## BRI3BP, BRI3 binding protein, Bos taurus

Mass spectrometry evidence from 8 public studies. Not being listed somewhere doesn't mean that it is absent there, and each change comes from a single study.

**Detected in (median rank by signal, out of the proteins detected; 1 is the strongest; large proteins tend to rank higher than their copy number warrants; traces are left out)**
  sperm	#930 of 2100 (2 studies, 630 to 1200)
  myoblasts	#1600 of 4800 (1 study)
  kidney	#1900 of 5200 (1 study)
  cumulus cells	#1300 of 2100 (1 study)
  MDBK cells	#2200 of 3100 (1 study)
  testis	#2700 of 4400 (1 study)
  arcuate nucleus	#2900 of 4300 (1 study)